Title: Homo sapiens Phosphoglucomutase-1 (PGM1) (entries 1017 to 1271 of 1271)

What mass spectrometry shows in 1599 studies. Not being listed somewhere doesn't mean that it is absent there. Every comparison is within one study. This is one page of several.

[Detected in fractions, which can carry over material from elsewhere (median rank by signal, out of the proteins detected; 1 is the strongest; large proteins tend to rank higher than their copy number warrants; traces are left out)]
vascular smooth muscle cells, extracellular vesicles	no. 780 of 3900 (1 study)
HS-5 cells, culture medium	no. 570 of 1900 (1 study)
trophectoderm stem cells, extracellular vesicles	no. 620 of 2300 (1 study)
3D bone model, culture medium	no. 630 of 2300 (1 study)
MCF10A cells, extracellular vesicles	no. 600 of 2100 (1 study)
DOK cells, migrasomes	no. 650 of 2300 (1 study)
ascites, extracellular vesicles	no. 750 of 2900 (1 study)
A549 cells, late endosomes (Homo sapiens with Influenza A virus)	no. 1200 of 7200 (1 study)
HUVEC, culture medium	no. 900 of 3100 (1 study)
HEK293T cells, extracellular vesicles	no. 1100 of 4200 (1 study)
foreskin fibroblasts, cytoplasm	no. 1300 of 5900 (1 study)
hippocampus, RIPA buffer extract	no. 1100 of 4200 (1 study)
A549 cells, early endosomes (Homo sapiens with Influenza A virus)	no. 2000 of 7400 (1 study)

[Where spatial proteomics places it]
cytosol	U2OS cells, NCI-H2009 cells, Flp-In 293 cells, HFFF2 cells, HEK293 cells, SGBS adipocytes, SGBS preadipocytes, iNeurons, iPSC-CMs, CFBE41o- cells, A549 cells

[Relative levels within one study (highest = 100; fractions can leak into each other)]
HCC1187 cells 100, HCC1937 cells 84, HCC70 cells 84, SK-BR-3 cells 70, down to MCF7 cells 28
HCC1937 cells 100, MDA-MB-231 cells 96, HCC2157 cells 85, MDA-MB-468 cells 83, down to SUM185PE cells 33
hepatocytes 100, hepatic stellate cells 7, Kupffer cells 5, liver sinusoidal endothelial cells 1
foreskin fibroblasts 100, embryoid bodies 96, induced pluripotent stem cells 42
RKO cells 100, induced pluripotent stem cells 65, HT-29 cells 41
Caki-1 cells 100, ACHN cells 78, A-498 cells 72, Caki-2 cells 62, down to ECRF24 cells 15
HCC1937 cells 100, BT-20 cells 62, T47D cells 58, MCF7 cells 8, down to MDA-MB-415 cells 7
KG-1a cells 100, U-937 cells 78, Kasumi-1 cells 57, HEL92.1.7 cells 55, down to UT-7 cells 1
TALL-104 cells 100, MOLT-17 cells 94, BE-13 cells 92, Kasumi-9 cells 89, down to MHH-CALL-4 cells 36
COR-L24 cells 100, KYSE-270 cells 69, TT cells 49, SU.86.86 cells 42
PL45 cells 100, AsPC-1 cells 97, Hs 766T cells 69, MIA PaCa-2 cells 21
2102Ep cells 100, embryonic stem cells 87, foreskin fibroblasts 27
MKN cells 100, HFE cells 66, NUGC cells 26
fractions of trophectoderm stem cells: whole 100, extracellular vesicles 95, nanovesicles 46
HEK293T cells 100, CAL-33 cells 87, Jurkat cells 82, SK-N-AS cells 46
adipocytes 100, white adipose tissue 52, stromal vascular fraction 9
HEK293T cells 100, RPE1 cells 74, U2OS cells 63, HCT116 cells 56
SNU-387 cells 100, PLC/PRF/5 cells 89, HuH-1 cells 48, HuH-6 cells 40, down to Hep3B cells 10
NCI-H2030 cells 100, NCI-H1975 cells 97, SK-MEL-2 cells 75, A431 cells 66, down to MCF7 cells 3
MM.1S cells extracellular vesicles 100, U266 cells extracellular vesicles 21, H929 cells extracellular vesicles 5
SW1990 cells 100, Panc 10.05 cells 91, HPAC cells 89, PANC-1 cells 55, down to MIA PaCa-2 cells 39
HepG2 cells 100, GAMG cells 67, Jurkat cells 57, LNCaP cells 55, down to K562 cells 2
SNU-387 cells 100, PLC/PRF/5 cells 90, HuH-1 cells 48, Huh-6 cells 40, down to PH5CM-LTb1 cells 9
NCI-H1975 cells culture medium 100, NCI-H1437 cells culture medium 56, NCI-H23 cells culture medium 38
SH-SY5Y cells 100, NBL-S cells 88, NLF cells 43
GIN28 cells 100, GIN8 cells 67, GIN31 cells 55, astrocytes 33
GIN28 cells membranes 100, GIN8 cells membranes 50, GIN31 cells membranes 35, astrocytes membranes 21
pancreatic stellate cells 100, PANC-1 and stellate cell co-culture 54, PANC-1 cells 39
CaOV3 cells 100, SK-OV-3 cells 51, OVSAHO cells 46, KURAMOCHI cells 42, down to IGROV1 cells 13
fractions of neural stem cells: cytosol 100, whole 86, nucleus 23
NOMO-1 cells 100, K562 cells 8, MOLM-16 cells 2
MDA-MB-231 cells 100, MCF10A cells 49, BT-549 cells 32
fractions of HEK293T cells: whole 100, microsomes 80, REEP5-positive ER membrane vesicles 43

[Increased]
osteogenic induction for 14 days vs growth medium (day 0), mock control cells, in human ASC/TERT1 adipose-derived mesenchymal stem cells carrying an empty vector: 1.6× (n=3)
24 h after induction vs uninduced, both DMSO vehicle, in chromatin fraction of human BLaER1 cells: 1.7× (n=3)
7 days storage vs immediate processing, citrate tube, in large extracellular vesicles isolated from blood plasma of healthy adults: 4.7× (n=3)
3D culture vs 2D culture, in human C3A hepatocellular carcinoma cells: 1.7× (n=3)
SARS-CoV-2 infection (24 h) vs mock, in human Calu-3 cells: 2.3× (n=3)
day 120 vs day 0 of differentiation, in human cerebral organoids derived from stem cells: 1.6× (n=4)
differentiated cells vs stem cells, in differentiated epithelial cells of human colon organoids grown in vitro vs stem cells of human colon organoids grown in vitro: 1.6× (n=3)
cortical organoids (IDMA medium) vs undifferentiated iPSCs, in 10-week cortical organoids differentiated from human induced pluripotent stem cells vs human induced pluripotent stem cells (UCLiOO017-A-1 line): 1.8× (n=3)
FBL knockdown vs scrambled control, 48 h, in cultured human cells: 1.4× (n=3)
FBL knockdown vs scrambled control, 96 h, in cultured human cells: 1.5× (n=3)
rosiglitazone vs solvent control, in adipocytes differentiated in culture from stromal vascular fraction cells of human subcutaneous adipose tissue: 2.8× (n=7)
embryoid bodies vs iPSCs, in embryoid bodies differentiated from human hi12 iPSCs vs human hi12 induced pluripotent stem cells: 2.2× (n=3)
orthochromatic stage vs polychromatophilic stage, in FACS-sorted erythroid cells from in vitro differentiation of human CD34+ hematopoietic stem and progenitor cells: 3.1× (n=4)
Barrett's esophagus vs normal esophagus, in esophageal biopsies from humans: 1.9× (n=5)
invasive carcinoma vs FOXJ1-negative epithelium, in laser-microdissected epithelial cells from human fallopian tube lesions and high-grade serous carcinoma: 1.7× (n=6)
YRDC knockdown vs control knockdown, both in high threonine medium, in human GSC456 glioblastoma stem cells: 1.3× (n=4)
gefitinib-resistant HCC827/GR vs parental HCC827, in human HCC827 lung adenocarcinoma cells: 1.5× (n=3)
CSC-enriched spheroids in serum-free 3D culture vs adherent parental cells in serum-containing medium, in human HCT116 colorectal cancer cells: 1.7× (n=3)
COX6B1 knockout vs wild type, in human HEK293 cells: 1.5× (n=3)
TSPAN2 overexpression vs CD63 overexpression, in extracellular vesicles from human HEK-293T cells: 1.7× (n=3)
MG132 vs DMSO in cysteine-free medium, in human HEK293T cells: 2.3× (n=4)
LYSET knockout vs wild type, in lysosomes purified from human HEK293T cells: 1.6× (n=3)
day 12 of hepatogenic differentiation vs day 0 undifferentiated, in human induced pluripotent stem cells undergoing hepatogenic differentiation: 2.4× (n=4)
day 12 of HC3X differentiation vs day 0 undifferentiated, in human induced pluripotent stem cells undergoing hepatogenic differentiation: 3.2× (n=4)
day 20 of HC3X differentiation vs day 0 undifferentiated, in human induced pluripotent stem cells undergoing hepatogenic differentiation: 3.3× (n=4)
HNF4A DNA-binding domain deletion vs wild type, at day 16, in immature hepatocytes (day 16 of differentiation) derived from human embryonic stem cells: 1.6× (n=4)
venetoclax-azacitidine resistant subline vs parental, in human HL-60 acute myeloid leukemia cells: 2× (n=4)
PHD2 and GSTP1 double knockout vs control, in human HT29 colorectal cancer cells: 2.2× (n=3)
ionizing radiation-induced senescence vs proliferating cells, in human hTERT RPE-1 retinal pigment epithelial cells: 2× (n=4)
induced hepatocytes vs iPSCs, both control, in induced hepatocytes differentiated from human iPSCs in culture vs human induced pluripotent stem cells: 1.9× (n=5)
Ngn2-induced neurons (18 days) vs hiPSCs, in human hiPSC-derived Ngn2-induced neurons vs human hiPSCs: 2.6× (n=2)
day 2 vs day 0 of neuronal differentiation, in H9 human embryonic stem cells differentiating into induced neurons by NGN2 induction: 1.8× (n=2)
day 4 vs day 0 of neuronal differentiation, in H9 human embryonic stem cells differentiating into induced neurons by NGN2 induction: 2× (n=2)
day 6 vs day 0 of neuronal differentiation, in H9 human embryonic stem cells differentiating into induced neurons by NGN2 induction: 1.8× (n=2)
day 8 vs day 0 of neuronal differentiation, in H9 human embryonic stem cells differentiating into induced neurons by NGN2 induction: 2.2× (n=2); this study has 2 more such comparisons
pro-fibrotic conditions (no bFGF, higher seeding density) vs control (bFGF), in decellularized extracellular matrix deposited by iPSC-derived cardiac fibroblasts: 2.6× (n=3)
day 60 vs day 5 of maturation, wild type, in human iPSC-derived cardiomyocytes: 3.8× (n=3)
day 17 of differentiation vs day 0, in human induced pluripotent stem cells differentiated into keratinocytes in culture: 2.4× (n=5)
LPS (24 h) vs unstimulated, in human iPSC-derived macrophages (KOLF2 line) differentiated in culture: 1.9× (n=3)
day 3 of neuronal differentiation vs undifferentiated iPSCs, in human KOLF2.1J iPSCs differentiated into neurons in culture: 2× (n=5)
day 4 of differentiation vs day 0 iPSCs, in human Ff-I01 iPSCs differentiated into hepatocyte-like cells in 2D culture: 8.4× (n=2)
day 7 of differentiation vs day 0 iPSCs, in human Ff-I01 iPSCs differentiated into hepatocyte-like cells in 2D culture: 2.7× (n=3)
day 9 of differentiation vs day 0 iPSCs, in human Ff-I01 iPSCs differentiated into hepatocyte-like cells in 2D culture: 3.3× (n=3)
day 11 of differentiation vs day 0 iPSCs, in human Ff-I01 iPSCs differentiated into hepatocyte-like cells in 2D culture: 2.5× (n=3); this study has 3 more such comparisons
apical-out suspension culture vs Matrigel culture, both in differentiation medium for 6 days, in human jejunal enteroids derived from adult stem cells: 1.6× (n=4)
imatinib-resistant ImR vs parental K562, both drug-free, in human K562 chronic myeloid leukemia cells and their imatinib-resistant derivative ImR: 2.5× (n=4)
day 34 vs day 22 of differentiation, in kidney organoids differentiated from human induced pluripotent stem cells: 1.8× (n=3)
differentiation day 3 (72 h) vs proliferating myoblasts (day -1), in immortalized human KM155C25 skeletal muscle satellite cells: 1.4× (n=3)
differentiation day 4 (96 h) vs proliferating myoblasts (day -1), in immortalized human KM155C25 skeletal muscle satellite cells: 1.6× (n=3)
10 nM R1881 vs ethanol vehicle, in human LNCaP cells grown in charcoal-stripped serum medium: 1.6× (n=3)
fibrotic uninvolved airways vs non-fibrotic control airways, in airway cells laser-microdissected from human lung tissue sections: 1.9× (n=6)
fibrotic honeycomb airways vs non-fibrotic control airways, in airway cells laser-microdissected from human lung tissue sections: 2.7× (n=6)
TGF-β1 (10 days) vs untreated, in human MCF10A cells: 1.6× (n=2)
STARD7 shRNA knockdown vs control shRNA, in human MCF7 breast cancer cells: 2.9× (n=3)
long-term estrogen-deprived (LTED) vs parental, both serum-starved and unstimulated, in human MCF7 breast cancer cells: 2.4× (n=3)
long-term estrogen-deprived (LTED) cells in their own estrogen-free medium vs parental cells in normal medium, in human MCF7 breast cancer cells: 2.5× (n=3)
long-term estrogen deprivation vs parental regular medium, in human MCF7 breast cancer cells: 2.7× (n=3)
palbociclib (7 days) vs DMSO, in serum-containing medium, in human MDA-MB-231 breast cancer cells: 1.6× (n=2)
palbociclib (7 days) vs DMSO, serum-free medium for the last 24 h, in human MDA-MB-231 breast cancer cells: 1.5× (n=3)
palbociclib (7 days) vs DMSO, in serum-free culture medium of human MDA-MB-231 breast cancer cells: 1.7× (n=3)
Melbourne Medium vs conventional DMEM, both in 2D culture, in human MDA-MB-231 breast cancer cells: 1.6× (n=4)
MDA-MB-231 triple-negative breast cancer cells vs non-tumorigenic MCF-10A cells, in human MDA-MB-231 breast cancer cells vs human MCF-10A breast epithelial cells: 2× (n=9)
day 120 vs day 40 in hSYN1::dTomato+ neurons, in hSYN1::dTomato-positive cells FACS-sorted from telencephalic organoids grown from human H9 dual reporter stem cells: 1.4× (n=3)
RMC-7977 (168 h) vs DMSO, in human PANC-1 pancreatic cancer cells: 1.6× (n=3)
long-term zinc treatment vs untreated, in human PC-3 prostate cancer cells: 1.6× (n=3)
PC3 prostate cancer cells vs benign RWPE-1 cells, both in MEM, in human PC3 prostate cancer cells vs human RWPE-1 benign prostate epithelial cells: 2.9× (n=3)
day 8 vs day 0 of neuronal induction, 2D culture, in human ReNcell neural stem cells differentiated into neurons: 1.5× (n=2)
day 18 vs day 0 of neuronal induction, 2D culture, in human ReNcell neural stem cells differentiated into neurons: 2.1× (n=2)
palbociclib 6 days vs 2 days, in human RPE1 cells arrested in G1 with palbociclib: 1.6× (n=3)
palbociclib alone (enlarged) vs palbociclib plus Torin1 for 6 days, in human RPE1 cells arrested in G1 with palbociclib: 2× (n=3)
rosiglitazone vs DMSO (8 days), in in vitro differentiated human SGBS adipocytes: 1.9× (n=3)
10 µM TBBPS vs DMSO (8 days), in in vitro differentiated human SGBS adipocytes: 1.8× (n=4)
10 µM TCBPS vs DMSO (8 days), in in vitro differentiated human SGBS adipocytes: 1.7× (n=4)
8 days vs 0 min of differentiation, in human pluripotent stem cells differentiating into cerebral organoids: 1.3× (n=4)
hypoxia vs normoxia, both at pH 7.4, in human SW1222 colorectal cancer cells: 2.6× (n=3)
hypoxia vs normoxia, both at pH 6.4, in human SW1222 colorectal cancer cells: 2.1× (n=3)
semantic dementia vs non-demented controls, in laser-microdissected grey matter of temporal cortex from human post-mortem brain: 2.2× (n=22)
early-onset Alzheimer's disease vs age-matched cognitively unimpaired younger controls, in post-mortem middle temporal lobe grey matter from human donors: 2.2× (n=11)
TNF plus cycloheximide (24 h) vs before treatment, in culture supernatant of human THP-1 cells: 1.9× (n=4)
hTERT and SV40 large/small T immortalization vs parental cells, in human TIG-3 diploid fibroblasts: 1.7× (n=4)
hTERT and SV40 large/small T immortalization vs parental cells, in human TIG-3 diploid fibroblast lines: 1.6× (n=4)
0.5 mM glyoxal (48 h) vs untreated, in primary human umbilical vein endothelial cells (HUVEC): 2.3× (n=4)
1 mM glyoxal (48 h) vs untreated, in primary human umbilical vein endothelial cells (HUVEC): 2.9× (n=4)

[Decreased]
22Rv1 prostate cancer cells vs benign RWPE-1 cells, both in MEM, in human 22Rv1 prostate cancer cells vs human RWPE-1 benign prostate epithelial cells: 2.1× (n=3)
PRDX6 knockdown vs control siRNA, both with 4 Gy ionizing radiation, in human A549 lung carcinoma cells: 1.6× (n=3)
TGS1 knockdown vs control shRNA, in human acute myeloid leukaemia cells: 1.8× (n=3)
term vs second trimester gestation, in extracellular vesicles isolated from human amniotic fluid: 2.2× (n=6)
ulcerative colitis affected area vs control, in ascending colon biopsies from pediatric patients: 1.7× (n=30)
ARDS vs healthy control, in sorted CD14++CD16- classical blood monocytes of adults: 3× (n=4)
IMT1 (96 h) vs untreated, in cultured human cancer cells: 1.6× (n=5)
primary colorectal cancer tumour vs normal colon tissue, in formalin-fixed paraffin-embedded tissue from colorectal cancer patients: 1.7× (n=16)
primary colorectal carcinoma vs normal adjacent mucosa, in colon tissue of patients with metastatic colorectal cancer: 2.4× (n=4)
colorectal cancer tumor vs adjacent normal tissue, in colon tissue from colorectal cancer patients: 1.8× (n=45)
colorectal adenocarcinoma vs matched benign colonic mucosa, in colorectal adenocarcinoma tissue of colorectal cancer patients vs colonic mucosa of colorectal cancer patients: 1.6× (n=15)
toxic epidermal necrolysis vs healthy skin, in pan-cytokeratin-positive keratinocytes laser-microdissected from FFPE skin biopsies of people: 1.8× (n=5)
neoplastic parenchyma vs histologically healthy acinar parenchyma, in microdissected parenchymal regions of pancreas from pancreatic ductal adenocarcinoma patients: 2.2× (n=9)
MG132 (from 2 h after infection) vs no MG132, in vaccinia virus infection at 12 h, in human HFFF-TERT fibroblasts: 1.4× (n=3)
Torin2 (24 h) vs DMSO, in human HMC3 microglial cells: 1.6× (n=3)
MERS-CoV infection (24 h) vs mock, in human Huh7 hepatoma cells: 1.4× (n=3)
9 days of differentiation vs undifferentiated iPSCs, in human iPSC-derived NGN2-induced glial-free excitatory neurons (igNeurons) differentiated from iPSCs: 1.6× (n=3)
iPSC 201B7 vs parental dermal fibroblasts, in human induced pluripotent stem cells 201B7 vs human dermal fibroblasts HDF1388 in culture: 3.6× (n=3)
aneurysm tissue without thrombus vs control aorta, in infrarenal abdominal aorta tissue from human adults: 5.3× (n=5)
day 5 vs day 0 of doxycycline-induced NGN3 differentiation, in human NGN3-inducible iPSC-derived neurons (NGN3m line) differentiated in culture: 1.7× (n=3)
day 5 vs day 3 of doxycycline-induced NGN3 differentiation, in human NGN3-inducible iPSC-derived neurons (NGN3m line) differentiated in culture: 2.1× (n=3)
chronic BRAF-inhibitor resistant vs parental, both DMSO-treated, in human K029A melanoma cells: 2.2× (n=3)
hepatocellular carcinoma tumor vs adjacent non-tumor tissue, in liver tissue from patients with hepatocellular carcinoma: 4.3× (n=124)
hepatocellular carcinoma tumor vs matched adjacent non-tumor tissue, in liver tissue of hepatocellular carcinoma patients: 3× (n=8)
lymphocyte-rich hepatocellular carcinoma vs adjacent normal tissue, in formalin-fixed paraffin-embedded liver tissue from patients with hepatocellular carcinoma: 2.7× (n=13)
hepatocellular carcinoma tumor vs adjacent non-tumorous liver, in immune cell-depleted cell pellets (tumor, hepatocyte and stromal cells) from liver tissue of patients with hepatocellular carcinoma: 3.7× (n=29)
severe alcohol-related hepatitis vs healthy liver, in RIPA-soluble protein fraction of human liver tissue: 3.4× (n=11)
alcohol-related cirrhosis vs healthy liver, in RIPA-soluble protein fraction of human liver tissue: 1.6× (n=11)
severe alcohol-related hepatitis vs alcohol-related cirrhosis, in RIPA-soluble protein fraction of human liver tissue: 1.9× (n=12)
bicalutamide-resistant vs parental, in human LNCaP prostate cancer cells grown as 3D organoids in matrix: 2.1× (n=4)
idiopathic pulmonary fibrosis vs control, in lung tissue biopsies from adult patients: 1.5× (n=11)
squamous cell carcinoma vs adenocarcinoma, in primary non-small cell lung tumours from patients: 1.5× (n=24)
M1 macrophages vs monocytes, in monocyte-derived myeloid cells from healthy human blood donors vs monocytes from healthy human blood donors: 2.9× (n=3)
M2 macrophages vs monocytes, in monocyte-derived myeloid cells from healthy human blood donors vs monocytes from healthy human blood donors: 1.9× (n=3)
tamoxifen-resistant (TAMR) vs parental, both serum-starved and unstimulated, in human MCF7 breast cancer cells: 2× (n=3)
differentiation time point 10 vs time point 1, in human iPSC-derived patterned motor neurons: 3.7× (n=2)
neural progenitor cells vs pluripotent stem cells, in neural progenitor cells differentiated from human induced pluripotent stem cells vs human induced pluripotent stem cells: 4.2× (n=6)
acinar cell carcinoma vs normal, in formalin-fixed paraffin-embedded pancreas tissue from people: 2.3× (n=9)
pancreatoblastoma vs normal, in formalin-fixed paraffin-embedded pancreas tissue from people: 2.5× (n=9)
pancreatic ductal adenocarcinoma vs normal, in formalin-fixed paraffin-embedded pancreas tissue from people: 2.1× (n=9)
signet ring carcinoma cells vs non-cancerous epithelial cells, in laser-microdissected cells from formalin-fixed prostate tissue of a patient with signet ring cell carcinoma: 2× (n=3)
48 h after enzymatic dissociation vs undissociated monolayer, in human induced pluripotent stem cell-derived retinal pigment epithelium monolayers: 1.5× (n=3)
oxaliplatin vs untreated, both with OGT knockdown, in human SW620 colorectal cancer cells: 3.3× (n=3)
chronic vs acute stimulation at day 6, in in vitro stimulated primary human T cells: 1.6× (n=3)
PMA-differentiated M0 macrophages vs undifferentiated THP-1 monocytes, in PMA-differentiated human THP-1 macrophages vs human THP-1 cells: 1.6× (n=3)
c-Myc overexpression vs immortalized TS cells, in human TIG-3 diploid fibroblasts: 2.9× (n=4)
cMyc transformation vs hTERT/SV40 immortalized cells, in human TIG-3 diploid fibroblast lines: 2.1× (n=4)
squamous cell carcinoma vs basal cell carcinoma, in tumour interstitial fluid from human skin tumour biopsies: 6.9× (n=7)
U266 EVs vs MM.1s EVs, in extracellular vesicles from human U266 multiple myeloma cells vs extracellular vesicles from human MM.1s multiple myeloma cells: 4.6× (n=3)
CPSF6 knockdown vs non-silencing control, both at 39 °C, in human U-2 OS osteosarcoma cells: 1.7× (n=4)
TBXT-inhibiting DARPin D4 vs control DARPin E3_5, both with non-targeting sgRNA, in human UM-Chor1 chordoma cells expressing Cas9: 1.7× (n=3)
TBXT-inhibiting DARPin D4 vs control DARPin E3_5, both with IGFBP3 knockout, in human UM-Chor1 chordoma cells expressing Cas9: 1.5× (n=3)
recipients 4 weeks after transplantation vs donors before transplantation, in urine of people in living kidney transplantation: 1.5× (n=23)

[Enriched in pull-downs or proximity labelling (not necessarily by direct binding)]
FLAG-AK2 pull-down vs empty vector pull-down, both SDA crosslinked in cells, in anti-FLAG pull-downs from human 293 cells transfected with FLAG-AK2 vs anti-FLAG pull-downs from human 293 cells transfected with empty vector: 2.5× (n=3)
3xFLAG-AMBRA1 pull-down vs 3xFLAG alone, both with pevonedistat, in anti-FLAG pull-downs from human BT-12 atypical teratoid rhabdoid tumor cells: 2.2× (n=5)
C-SH2 inhibitor peptide beads vs control beads without peptide, in pull-downs with immobilised C-SH2 inhibitor peptide beads from human Jurkat T cell lysate vs pull-downs with control beads without peptide from human Jurkat T cell lysate: 2.7× (n=4)
3D spheroids (tumor-initiating cell enriched) vs 2D culture, in human L3.6pl pancreatic cancer cells: 1.5× (n=2)
ISG15 pull-down in wild-type vs ISG15 knockout cells, in anti-ISG15 immunoprecipitates from human MDA-MB-231 breast cancer cells: quantified only in wild type (n=2)
ISG15 pull-down in wild-type vs UBE2L6 (UBC8) knockout cells, in anti-ISG15 immunoprecipitates from human MDA-MB-231 breast cancer cells: quantified only in wild type (n=2)
BirA*-KRasG12V pull-down vs BirA* alone, cells on plastic dishes, in streptavidin pull-downs from a human pancreatic cell line (KP4, Suit-2 or h6c7) expressing BirA* constructs: 2.9× (n=3)

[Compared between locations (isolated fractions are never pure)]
embryonal carcinoma cells vs foreskin fibroblasts, in Homo sapiens: 3.9× higher (n=3)
primary adipocytes vs stromal vascular fraction, in Homo sapiens: 10× higher (n=7)
anion exchange early peak vs protein extract, in guanidine-HCl extracts of thoracic aortic aneurysm tissue from patients: 1.8× lower (n=3)
anion exchange late peak vs early peak, in guanidine-HCl extracts of thoracic aortic aneurysm tissue from patients: 1.8× higher (n=3)
EV-rich SEC fraction vs bulk protein SEC fraction, in Homo sapiens ascites: 30× higher (n=12)
blood outgrowth endothelial cells vs umbilical vein endothelial cells, both untreated, in Homo sapiens: 1.8× higher (n=3)
density fraction 4 (endo-lysosomal-enriched EVs) vs fraction 1 (plasma membrane-enriched EVs), in extracellular vesicles isolated by density gradient from postmortem brain tissue of individuals with Alzheimer's disease: 2.2× lower (n=8)
density fraction 7 (mitochondria-enriched EVs) vs fraction 4 (endo-lysosomal-enriched EVs), in extracellular vesicles isolated by density gradient from postmortem brain tissue of individuals with Alzheimer's disease: 1.7× lower (n=8)
density fraction 8 vs fraction 1, in extracellular vesicles isolated by density gradient from postmortem brain tissue of individuals with Alzheimer's disease: 2.8× lower (n=5)
immune-enriched vs tumor-enriched cellular neighborhood, in archival FFPE triple-negative breast cancer tissue, laser-microdissected cellular neighborhoods: 1.8× lower (n=4)
nucleus vs cytosol, resting cells, in Homo sapiens CD4+ T cells: 4.2× lower (n=3)
membrane/organelle fraction vs cytosol, resting cells, in Homo sapiens CD4+ T cells: 3.3× lower (n=3)
isolated cerebral vessels vs bulk cortical tissue, in cortical brain tissue of healthy adult humans: 13× lower (n=4)
cortical plate vs ventricular zone, in microdissected layers of human developing neocortex: 4.5× lower (n=4, technical repeats)
nucleus vs cytoplasm in mock-infected cells, in Homo sapiens cultured cells: 17× lower (n=4)
embryonic stem cells vs foreskin fibroblasts, in Homo sapiens: 3× higher (n=3)
fibroblastic foci vs IPF alveoli, in laser-capture microdissected formalin-fixed lung tissue from humans: 2× higher (n=12)
fibroblasts vs iPSCs, in Homo sapiens: 2.4× higher (n=3)
foreskin fibroblasts vs H9 embryonic stem cells, in Homo sapiens: 1.7× higher (n=3)
foreskin fibroblasts vs HS980 embryonic stem cells, in Homo sapiens: 1.5× higher (n=3)
nuclear vs cytoplasmic fraction, mock-infected, in Homo sapiens foreskin fibroblasts: 13× lower (n=3)
tumor cell regions vs cancer-associated fibroblast regions, in Homo sapiens: 2× lower (n=3)
yellow vs red HAVOC partition, in FFPE IDH-wild-type glioblastoma tissue sections: 1.9× higher (n=3)
HCT116 vs HCT15 cells, both with BSA vehicle, in Homo sapiens: 1.9× lower (n=6)
nuclear fraction vs cytoplasmic fraction, in Homo sapiens HEK293F cells: 8.1× lower (n=4)
microsomes vs cell lysate, in human HEK293T cells expressing cleavable epitope-tagged REEP5: 1.4× lower (n=3)
microsomes vs cell lysate, in human HEK293T cells expressing cleavable epitope-tagged SEC61b: 1.5× lower (n=3)
hepatic stellate cells vs hepatocytes, in Homo sapiens: 14× lower (n=3)
HepG2 cells vs PH5CH hepatocytes, in Homo sapiens: 3× higher (n=3)
HLE cells vs PH5CH hepatocytes, in Homo sapiens: 2.5× higher (n=3)
HT-29 cells vs iPSCs, in Homo sapiens: 1.6× lower (n=3)
hiPS cells vs HEK293 cells, both carrying inducible KRAB-dCas9, in Homo sapiens: 2.3× higher (n=3)
neurites vs somata, wild-type ZNF804A, in Homo sapiens iPSC-derived cortical neurons: 1.5× higher (n=5)
KURAMOCHI vs NIHOVCAR3 cells, in Homo sapiens: 2.3× higher (n=6)
KURAMOCHI vs CAOV3 cells, in Homo sapiens: 2.4× lower (n=6)
liver sinusoidal endothelial cells vs hepatocytes, in Homo sapiens: 56× lower (n=3)
blood vessels vs alveoli, in laser-microdissected formalin-fixed paraffin-embedded lung sections from people with idiopathic pulmonary fibrosis: 2.7× higher (n=3)
MCF-7 vs HEK293 cells, in Homo sapiens: 9.9× lower (n=3)
MoVes vs small EVs, in extracellular vesicles from human MDA-MB-231 breast cancer cells: 1.6× lower (n=3)
monocytes vs CD8+ T cells, in Homo sapiens: 2.1× higher (n=4)
nucleus vs whole cell input, in human neural stem cells: 3.7× lower (n=4)
nucleus vs cytosol, in human neural stem cells: 4.5× lower (n=4)
hSYN1::dTomato+ neurons vs SOX2::EGFP+ progenitors at day 40, in Homo sapiens: 2.2× lower (n=3)
hSYN1::dTomato+ neurons vs SOX2::EGFP+ progenitors at day 60, in Homo sapiens: 2.1× lower (n=3)
hSYN1::dTomato+ neurons vs SOX2::EGFP+ progenitors at day 90, in Homo sapiens: 2× lower (n=3)
hSYN1::dTomato+ neurons vs SOX2::EGFP+ progenitors at day 120, in Homo sapiens: 1.4× lower (n=3)
stroma vs tumor epithelium, in Homo sapiens: 1.8× higher (n=15)
PC3 vs 22RV1 cells, both vehicle controls in full medium, in Homo sapiens: 4.1× higher (n=2)
large EVs vs small EVs, both from non-demented controls, in Homo sapiens prefrontal cortex: 12× higher (n=3, technical repeats)
RKO cells vs iPSCs, in Homo sapiens: 1.5× higher (n=3)
type II vs type I fibers, before training, in Homo sapiens skeletal muscle: 1.7× higher (n=12)
fast-twitch vs slow-twitch fibers, before training, in Homo sapiens skeletal muscle fibers: 1.6× higher (n=5)
whole adipose tissue vs stromal vascular fraction, in Homo sapiens: 5.5× higher (n=7)
white matter vs cortex in control brain, in laser-microdissected formalin-fixed post-mortem human brain tissue: 1.9× higher (n=3)

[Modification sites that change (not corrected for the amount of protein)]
K234 acetylation (P36871): KANSL2 knockout vs wild type, in human JJN3 multiple myeloma cells: 1.5× lower (n=4)
S117 phosphorylation (P36871): CT45 siRNA vs control siRNA, untreated, in human 59M ovarian cancer cells: 2.3× lower (n=4)
S117 phosphorylation (P36871): cardiac progenitor cell EVs (30 min) vs PBS, in human HMEC-1 microvascular endothelial cells: 1.9× higher (n=3)
S117 phosphorylation (P36871): activation for 6 h vs unstimulated, in human Jurkat T cells: 1.8× lower (n=3)
S117 phosphorylation (P36871): M2a (M-CSF, then IL-4 and IL-13) vs M1 (GM-CSF, then LPS and IFN-γ), in primary human monocyte-derived macrophages differentiated in vitro from blood CD14+ monocytes: 2.8× higher (n=4)
S117 phosphorylation (P36871): vvDD-IL2 vaccinia virus infection vs mock, in human PANC-1 pancreatic carcinoma cells: 1.3× lower (n=4)
S117 phosphorylation (P36871): DYRK1B-SFB overexpression (doxycycline, 36 h) vs DYRK1B control line, in human RPE1 epithelial cells: 2× higher (n=2)
S117 phosphorylation (P36871): 2 µM rosiglitazone vs solvent control, in differentiated human SGBS adipocytes at day 12: 23× higher (n=4)
S117 phosphorylation (P36871): 8 days vs 0 min of differentiation, in human pluripotent stem cells differentiating into cerebral organoids: 1.4× higher (n=4)
S117 phosphorylation (P36871): DYRK1A knockdown (doxycycline 72 h) vs same cells without doxycycline, in human U251 glioblastoma cells carrying doxycycline-inducible shRNA: 1.8× lower (n=4)
T115 phosphorylation (P36871): 2 µM rosiglitazone vs solvent control, in differentiated human SGBS adipocytes at day 12: 24× higher (n=4)